# Escherichia coli Phospho-2-dehydro-3-deoxyheptonate aldolase, Trp-sensitive (aroH)

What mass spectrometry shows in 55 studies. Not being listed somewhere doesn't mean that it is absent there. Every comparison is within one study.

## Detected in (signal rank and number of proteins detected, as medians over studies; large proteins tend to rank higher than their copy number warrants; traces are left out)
* biofilm  no. 930 of 2400 (1 study)
* cultured cells (Escherichia coli with Escherichia virus T7)  no. 1000 of 2700 (1 study)
* cultured cells (Escherichia coli with Escherichia phage hildybeyeler)  no. 990 of 2400 (1 study)
* cultured cells  no. 910 of 1900 (49 studies, middle half 710 to 1000)

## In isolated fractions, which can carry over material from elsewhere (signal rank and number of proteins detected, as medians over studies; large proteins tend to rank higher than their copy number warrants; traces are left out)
* cultured cells, membrane vesicles, gradient fraction 11  no. 350 of 1900 (1 study)
* cultured cells, membrane vesicles, gradient fraction 10  no. 290 of 1100 (1 study)
* cultured cells, membrane vesicles  no. 360 of 1500 (1 study)
* cultured cells, membrane vesicles, gradient fraction 8  no. 440 of 2000 (1 study)
* cultured cells, membrane vesicles, gradient fraction 7  no. 510 of 2000 (1 study)
* cultured cells, membranes  no. 570 of 2000 (1 study)
* cultured cells, membrane vesicles, gradient fraction 6  no. 580 of 2000 (1 study)

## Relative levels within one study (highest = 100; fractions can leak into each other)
* fractions of cultured cells: membrane vesicles, gradient fraction 11 100, membrane vesicles, gradient fraction 8 87, membrane vesicles 86, membrane vesicles, gradient fraction 10 78, down to membrane vesicles, gradient fraction 3 40

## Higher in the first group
* early stationary phase vs exponential phase — OOPS interphase (protein-RNA adducts) from UV-cross-linked Escherichia coli K-12 DH5α cells grown in M9LB medium — 1.3x (n=3)
* nitroxoline-resistant mutant M10 vs wild type — Escherichia coli ATCC 25922 grown to early stationary phase in Mueller-Hinton broth — 2.3x (n=4)
* 0.95 mM glyphosate from start (chronic) vs vehicle control — Escherichia coli K-12 MG1655 cultures in minimal medium — 1.7x (n=3)
* glucose plus casamino acids vs glucose only, wild type — Escherichia coli BW25113 cells grown in M9 minimal medium — 2.7x (n=3)
* glucose plus casamino acids vs glucose only, argR deletion — Escherichia coli BW25113 cells grown in M9 minimal medium — 2.2x (n=3)
* glucose plus casamino acids vs glucose only, strain LY177 — Escherichia coli cells grown in M9 minimal medium — 3.3x (n=3)

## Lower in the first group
* human serum vs RPMI medium, 2 h — Escherichia coli clinical strain MS14387 cells — 1.6x (n=6)
* exponential phase vs lag phase — Escherichia coli K-12 DH5α cells grown in M9LB medium — 1.4x (n=3)
* exponential phase vs lag phase — OOPS interphase (protein-RNA adducts) from UV-cross-linked Escherichia coli K-12 DH5α cells grown in M9LB medium — 1.4x (n=3)
* 5x rnpA49 amplification vs rnpA49 parent, both at 30 C — Escherichia coli K-12 MG1655 cultures — 1.3x (n=2)

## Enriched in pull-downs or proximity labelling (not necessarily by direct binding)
* phosphohistidine analog probe pull-down vs methyl control probe pull-down — photoaffinity probe streptavidin pull-downs from Escherichia coli K-12 lysate — 7.5x (n=3)